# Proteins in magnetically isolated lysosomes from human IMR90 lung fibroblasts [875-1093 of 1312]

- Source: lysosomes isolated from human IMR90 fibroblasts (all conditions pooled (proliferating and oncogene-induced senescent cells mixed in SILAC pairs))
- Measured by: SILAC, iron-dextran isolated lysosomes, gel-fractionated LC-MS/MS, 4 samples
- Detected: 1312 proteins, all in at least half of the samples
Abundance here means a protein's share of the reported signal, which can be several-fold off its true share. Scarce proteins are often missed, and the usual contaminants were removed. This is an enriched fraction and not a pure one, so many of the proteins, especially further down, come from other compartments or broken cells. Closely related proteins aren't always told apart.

DDX6 [P26196]: 40 ppm, annotated in: cytoplasm and p-body; TOMM22 [Q9NS69]: 40 ppm, annotated in: mitochondrion; CNN3 [Q15417]: 39 ppm; DPM1 [O60762]: 39 ppm, annotated in: endoplasmic reticulum; TJP1 [Q07157]: 39 ppm, annotated in: cell membrane and cell junction; PSMD7 [P51665]: 39 ppm; SUCLG2 [Q96I99]: 38 ppm, annotated in: mitochondrion; RPS27L [Q71UM5]: 38 ppm; COL4A2 [P08572]: 38 ppm, annotated in: secreted and extracellular space; HSPA1A [P08107]: 38 ppm; NOP56 [O00567]: 38 ppm, annotated in: nucleus and nucleolus; SEC23A [Q15436]: 38 ppm, annotated in: cytoplasmic vesicle and copii-coated vesicle membrane; YARS1 [P54577]: 37 ppm, annotated in: cytoplasm and nucleus; IARS2 [Q9NSE4]: 37 ppm, annotated in: mitochondrion; OXSR1 [O95747]: 37 ppm, annotated in: cytoplasm; STEAP3 [Q658P3]: 37 ppm, annotated in: endosome membrane; MAP1A [P78559]: 37 ppm, annotated in: cytoplasm and cytoskeleton; STC1 [P52823]: 37 ppm, annotated in: secreted; IDH2 [P48735]: 36 ppm, annotated in: mitochondrion; NUP93 [Q8N1F7]: 36 ppm, annotated in: nucleus and nuclear pore complex; MRPL12 [P52815]: 36 ppm, annotated in: mitochondrion; COL18A1 [P39060]: 36 ppm, annotated in: secreted and extracellular space; PHGDH [O43175]: 35 ppm; TOMM70 [O94826]: 35 ppm, annotated in: mitochondrion; APEX1 [P27695]: 35 ppm, annotated in: nucleus and nucleolus; CBR1 [P16152]: 35 ppm, annotated in: cytoplasm; GATD3 [P0DPI2]: 34 ppm, annotated in: mitochondrion.
SDHB [P21912]: 34 ppm, annotated in: mitochondrion; CADM1 [Q9BY67]: 34 ppm, annotated in: cell membrane and synapse; POR [P16435]: 34 ppm, annotated in: endoplasmic reticulum; STIP1 [P31948]: 33 ppm, annotated in: cytoplasm and nucleus; HNRNPH2 [P55795]: 33 ppm, annotated in: nucleus and nucleoplasm; EIF3I [Q13347]: 33 ppm, annotated in: cytoplasm; UPF2 [Q9HAU5]: 33 ppm, annotated in: cytoplasm and perinuclear region; ATP6V1G1 [O75348]: 33 ppm, annotated in: apical cell membrane; EIF3B [P55884]: 33 ppm, annotated in: cytoplasm and stress granule; XPO1 [O14980]: 33 ppm, annotated in: cytoplasm and nucleus; PUF60 [Q9UHX1]: 32 ppm, annotated in: nucleus; SLC7A5 [Q01650]: 32 ppm, annotated in: apical cell membrane and cell membrane; OTUB1 [Q96FW1]: 32 ppm, annotated in: cytoplasm; GRPEL1 [Q9HAV7]: 32 ppm, annotated in: mitochondrion; PSMB1 [P20618]: 32 ppm, annotated in: cytoplasm and nucleus; SLC4A7 [Q9Y6M7]: 32 ppm, annotated in: basolateral cell membrane and apical cell membrane; HMGA1 [P17096]: 32 ppm, annotated in: nucleus and chromosome; SSBP1 [Q04837]: 32 ppm, annotated in: mitochondrion; SCFD1 [Q8WVM8]: 31 ppm, annotated in: cytoplasm and endoplasmic reticulum; TUBB2A/TUBB2B [Q13885]: 31 ppm, annotated in: cytoplasm and cytoskeleton; UBAP2L [Q14157]: 31 ppm, annotated in: nucleus and chromosome; EIF3G [O75821]: 31 ppm, annotated in: cytoplasm and nucleus; SAMM50 [Q9Y512]: 31 ppm, annotated in: mitochondrion and cytoplasm; NDUFA9 [Q16795]: 31 ppm, annotated in: mitochondrion; SLC25A13 [Q9UJS0]: 31 ppm, annotated in: mitochondrion; MYLK [Q15746]: 30 ppm, annotated in: cytoplasm and cell projection; CORO1B [Q9BR76]: 30 ppm, annotated in: cytoplasm and cytoskeleton.
TMEM179B [Q7Z7N9]: 30 ppm, annotated in: membrane; AGPS [O00116]: 30 ppm, annotated in: peroxisome; KARS1 [Q15046]: 30 ppm, annotated in: cytoplasm and cytosol; TXNL1 [O43396]: 30 ppm, annotated in: cytoplasm and nucleus; FERMT2 [Q96AC1]: 30 ppm, annotated in: cytoplasm and cell cortex; UBE2V2/UBE2V1 [Q15819]: 30 ppm; ADAR [P55265]: 30 ppm, annotated in: cytoplasm and nucleus; PTGS1 [P23219]: 30 ppm, annotated in: microsome membrane and endoplasmic reticulum; RAI14 [Q9P0K7]: 30 ppm, annotated in: cytoplasm and cytoskeleton; TPR [P12270]: 29 ppm, annotated in: nucleus and nuclear pore complex; IFI16 [Q16666]: 29 ppm, annotated in: nucleus and cytoplasm; SVIL [O95425]: 29 ppm, annotated in: cell membrane and cytoplasm; CYFIP1/CYFIP2 [Q7L576]: 29 ppm, annotated in: cytoplasm and perinuclear region; DCTN1 [Q14203]: 29 ppm, annotated in: cytoplasm and cytoskeleton; PMPCA [Q10713]: 29 ppm, annotated in: mitochondrion; SLC44A2 [Q8IWA5]: 29 ppm, annotated in: cell membrane and mitochondrion; TPM3 [P06753]: 29 ppm, annotated in: cytoplasm and cytoskeleton; PMPCB [O75439]: 29 ppm, annotated in: mitochondrion; SNRNP200 [O75643]: 28 ppm, annotated in: nucleus; JUP [P14923]: 28 ppm, annotated in: cell junction and adherens junction; NHLRC3 [Q5JS37]: 28 ppm, annotated in: secreted; TIMM50 [Q3ZCQ8]: 28 ppm, annotated in: mitochondrion and nucleus; PSMB5 [P28074]: 27 ppm, annotated in: cytoplasm and nucleus; EIF3D [O15371]: 27 ppm, annotated in: cytoplasm; PRXL2A [Q9BRX8]: 27 ppm, annotated in: cytoplasm and secreted; PSMD8 [P48556]: 27 ppm; EXOC7 [Q9UPT5]: 27 ppm, annotated in: cytoplasm and cytosol.
EPRS1 [P07814]: 27 ppm, annotated in: cytoplasm and cytosol; ACO1 [P21399]: 26 ppm, annotated in: cytoplasm and cytosol; CPT1A [P50416]: 26 ppm, annotated in: mitochondrion; TRA2B [P62995]: 26 ppm, annotated in: nucleus; PPP1CA/PPP1CB [P62136]: 26 ppm, annotated in: cytoplasm and nucleus; LMNB1 [P20700]: 26 ppm, annotated in: nucleus; VASP [P50552]: 26 ppm, annotated in: cytoplasm and cytoskeleton; SNRPA1 [P09661]: 26 ppm, annotated in: nucleus; SEC62 [Q99442]: 26 ppm, annotated in: endoplasmic reticulum; TMEM214 [Q6NUQ4]: 26 ppm, annotated in: endoplasmic reticulum; ARPC5 [O15511]: 26 ppm, annotated in: cytoplasm and cytoskeleton; NDUFS8 [O00217]: 26 ppm, annotated in: mitochondrion; EMD [P50402]: 26 ppm, annotated in: nucleus; GSN [P06396]: 26 ppm, annotated in: cytoplasm and cytoskeleton; MPZL1 [O95297]: 25 ppm, annotated in: membrane; SLC25A1 [P53007]: 25 ppm, annotated in: mitochondrion; SEC24C [P53992]: 25 ppm, annotated in: cytoplasmic vesicle and copii-coated vesicle membrane; MAPRE1 [Q15691]: 25 ppm, annotated in: cytoplasm and cytoskeleton; MRPS22 [P82650]: 25 ppm, annotated in: mitochondrion; HNRNPH1 [P31943]: 25 ppm, annotated in: nucleus and nucleoplasm; ILVBL [A1L0T0]: 25 ppm, annotated in: endoplasmic reticulum; MYBBP1A [Q9BQG0]: 25 ppm, annotated in: cytoplasm and nucleus; SLC25A11 [Q02978]: 25 ppm, annotated in: mitochondrion; S100A16 [Q96FQ6]: 25 ppm, annotated in: nucleus and nucleolus; RUVBL2 [Q9Y230]: 24 ppm, annotated in: nucleus and nucleoplasm; SACM1L [Q9NTJ5]: 24 ppm, annotated in: endoplasmic reticulum and Golgi; OSBPL8 [Q9BZF1]: 24 ppm, annotated in: endoplasmic reticulum and nucleus.
UBE2D3/UBE2D2 [P61077]: 24 ppm, annotated in: cell membrane and endosome membrane; SNX6 [Q9UNH7]: 24 ppm, annotated in: early endosome and early endosome membrane; SLC16A6 [O15403]: 24 ppm, annotated in: basolateral cell membrane; RPS24 [P62847]: 24 ppm, annotated in: cytoplasm and nucleus; NUDC [Q9Y266]: 23 ppm, annotated in: cytoplasm and cytoskeleton; LRRC8C [Q8TDW0]: 23 ppm, annotated in: cell membrane and endoplasmic reticulum; PTGES3 [Q15185]: 23 ppm, annotated in: cytoplasm; PTRH2 [Q9Y3E5]: 23 ppm, annotated in: mitochondrion; HP1BP3 [Q5SSJ5]: 23 ppm, annotated in: nucleus and chromosome; SOAT1 [P35610]: 23 ppm, annotated in: endoplasmic reticulum; ACAA1 [P09110]: 23 ppm, annotated in: peroxisome; RBM14 [Q96PK6]: 23 ppm, annotated in: nucleus and nucleolus; WFS1 [O76024]: 23 ppm, annotated in: endoplasmic reticulum and cytoplasmic vesicle; RPL37A [P61513]: 22 ppm, annotated in: cytoplasm; NOP58 [Q9Y2X3]: 22 ppm, annotated in: nucleus and nucleolus; CPSF6 [Q16630]: 22 ppm, annotated in: nucleus and nucleoplasm; EMC7 [Q9NPA0]: 22 ppm, annotated in: endoplasmic reticulum; CDK5RAP3 [Q96JB5]: 22 ppm, annotated in: endoplasmic reticulum and cytoplasm; LOXL2 [Q9Y4K0]: 22 ppm, annotated in: secreted and extracellular space; HERC4 [Q5GLZ8]: 22 ppm, annotated in: cytoplasm and cytosol; EFTUD2 [Q15029]: 22 ppm, annotated in: nucleus; GNB2 [P62879]: 22 ppm, annotated in: cytoplasm and perinuclear region; SF1 [Q15637]: 22 ppm, annotated in: nucleus; HEBP1 [Q9NRV9]: 22 ppm, annotated in: cytoplasm; IDH3B [O43837]: 22 ppm, annotated in: mitochondrion; DHX15 [O43143]: 22 ppm, annotated in: nucleus and nucleolus; BID [P55957]: 21 ppm, annotated in: cytoplasm and mitochondrion.
ARGLU1 [Q9NWB6]: 21 ppm, annotated in: nucleus and chromosome; LPCAT2 [Q7L5N7]: 21 ppm, annotated in: endoplasmic reticulum and Golgi; DDRGK1 [Q96HY6]: 21 ppm, annotated in: endoplasmic reticulum; BAG6 [P46379]: 21 ppm, annotated in: cytoplasm and cytosol; FAM114A1 [Q8IWE2]: 21 ppm, annotated in: cytoplasm; RIC8A [Q9NPQ8]: 21 ppm, annotated in: cytoplasm and cell cortex; HSPG2 [P98160]: 21 ppm, annotated in: secreted and extracellular space; GSTK1 [Q9Y2Q3]: 21 ppm, annotated in: peroxisome; ANO10 [Q9NW15]: 21 ppm, annotated in: cell membrane; NEXN [Q0ZGT2]: 20 ppm, annotated in: cytoplasm and cytoskeleton; AK3 [Q9UIJ7]: 20 ppm, annotated in: mitochondrion; BUB3 [O43684]: 20 ppm, annotated in: nucleus and chromosome; GSDME [O60443]: 20 ppm, annotated in: cell membrane and cytoplasm; PPIC [P45877]: 20 ppm, annotated in: cytoplasm; SYNJ2BP [P57105]: 20 ppm, annotated in: mitochondrion; RBM3 [P98179]: 20 ppm, annotated in: nucleus and cytoplasm; USP5 [P45974]: 20 ppm, annotated in: cytoplasm and stress granule; KCTD12 [Q96CX2]: 20 ppm, annotated in: presynaptic cell membrane and postsynaptic cell membrane; SUCLG1 [P53597]: 20 ppm, annotated in: mitochondrion; ERAP2 [Q6P179]: 20 ppm, annotated in: endoplasmic reticulum; RANGAP1 [P46060]: 20 ppm, annotated in: cytoplasm and nucleus; API5 [Q9BZZ5]: 20 ppm, annotated in: nucleus and cytoplasm; GOLGA2 [Q08379]: 20 ppm, annotated in: Golgi and endoplasmic reticulum; NME2/NME2P1 [P22392]: 19 ppm, annotated in: cytoplasm and cell projection; PSMB7 [Q99436]: 19 ppm, annotated in: cytoplasm and nucleus; UACA [Q9BZF9]: 19 ppm, annotated in: nucleus and cytoplasm; EXOC4 [Q96A65]: 19 ppm, annotated in: midbody and midbody ring.
DYNLL1/DYNLL2 [P63167]: 19 ppm, annotated in: cytoplasm and cytoskeleton; HMOX2 [P30519]: 19 ppm, annotated in: microsome membrane and endoplasmic reticulum; CYP2S1 [Q96SQ9]: 19 ppm, annotated in: endoplasmic reticulum and microsome membrane; TGOLN2 [O43493]: 19 ppm, annotated in: cell membrane and Golgi; TBL2 [Q9Y4P3]: 19 ppm; ACAD9 [Q9H845]: 18 ppm, annotated in: mitochondrion; HPCAL1/HPCA [P37235]: 18 ppm, annotated in: membrane; NUP155 [O75694]: 18 ppm, annotated in: nucleus and nuclear pore complex; PSPC1 [Q8WXF1]: 18 ppm, annotated in: nucleus and nucleolus; CISD2 [Q8N5K1]: 18 ppm, annotated in: endoplasmic reticulum and mitochondrion; CKAP5 [Q14008]: 18 ppm, annotated in: cytoplasm and cytoskeleton; HSPA4 [P34932]: 18 ppm, annotated in: cytoplasm; ACAA2 [P42765]: 18 ppm, annotated in: mitochondrion; CNPY2 [Q9Y2B0]: 18 ppm, annotated in: endoplasmic reticulum; FAM98A [Q8NCA5]: 18 ppm; NDUFB10 [O96000]: 18 ppm, annotated in: mitochondrion; MTHFD1 [P11586]: 18 ppm, annotated in: cytoplasm; EPHX1 [P07099]: 18 ppm, annotated in: microsome membrane and endoplasmic reticulum; NECTIN2 [Q92692]: 17 ppm, annotated in: cell membrane; ARHGDIA [P52565]: 17 ppm, annotated in: cytoplasm; FBN1 [P35555]: 17 ppm, annotated in: secreted and extracellular space; FIS1 [Q9Y3D6]: 17 ppm, annotated in: mitochondrion and peroxisome; ACOX1 [Q15067]: 17 ppm, annotated in: peroxisome; DNAJC3 [Q13217]: 17 ppm, annotated in: endoplasmic reticulum; TALDO1 [P37837]: 17 ppm, annotated in: nucleus and cytoplasm; CSTF3 [Q12996]: 17 ppm, annotated in: nucleus; CACYBP [Q9HB71]: 17 ppm, annotated in: nucleus and cytoplasm.
SNTB2 [Q13425]: 17 ppm, annotated in: membrane and cytoplasmic vesicle; TMPO [P42167]: 17 ppm, annotated in: nucleus and cytoplasm; UCHL1 [P09936]: 17 ppm, annotated in: cytoplasm and endoplasmic reticulum; MAPK1 [P28482]: 17 ppm, annotated in: cytoplasm and cytoskeleton; POLDIP2 [Q9Y2S7]: 16 ppm, annotated in: mitochondrion and nucleus; UGDH [O60701]: 16 ppm; COTL1 [Q14019]: 16 ppm, annotated in: cytoplasm and cytoskeleton; MRPL19 [P49406]: 16 ppm, annotated in: mitochondrion; MDH1 [P40925]: 16 ppm, annotated in: cytoplasm and cytosol; PNPLA6 [Q8IY17]: 16 ppm, annotated in: endoplasmic reticulum; NCKAP1 [Q9Y2A7]: 16 ppm, annotated in: cell membrane and cell projection; GPS1 [Q13098]: 16 ppm, annotated in: cytoplasm and nucleus; DNAJC10 [Q8IXB1]: 16 ppm, annotated in: endoplasmic reticulum; COL17A1 [Q9UMD9]: 16 ppm, annotated in: cell junction and hemidesmosome; P3H3 [Q8IVL6]: 16 ppm, annotated in: endoplasmic reticulum; HDAC1/HDAC2 [Q13547]: 16 ppm, annotated in: nucleus; FKBP8 [Q14318]: 16 ppm, annotated in: mitochondrion; FAHD1 [Q6P587]: 16 ppm, annotated in: mitochondrion and cytoplasm; DHCR7 [Q9UBM7]: 15 ppm, annotated in: endoplasmic reticulum; SAFB/SAFB2 [Q15424]: 15 ppm, annotated in: nucleus; VMP1 [Q96GC9]: 15 ppm, annotated in: endoplasmic reticulum and cell membrane; PURA [Q00577]: 15 ppm, annotated in: nucleus; PTGS2 [P35354]: 15 ppm, annotated in: microsome membrane and endoplasmic reticulum; MAVS [Q7Z434]: 15 ppm, annotated in: mitochondrion and peroxisome; UQCR10 [Q9UDW1]: 15 ppm, annotated in: mitochondrion; DAP3 [P51398]: 15 ppm, annotated in: mitochondrion; VPS26A/VPS26B [O75436]: 15 ppm, annotated in: cytoplasm and endosome membrane.
TOR4A [Q9NXH8]: 15 ppm, annotated in: membrane; PGD [P52209]: 15 ppm, annotated in: cytoplasm; UNC45A [Q9H3U1]: 15 ppm, annotated in: cytoplasm and perinuclear region.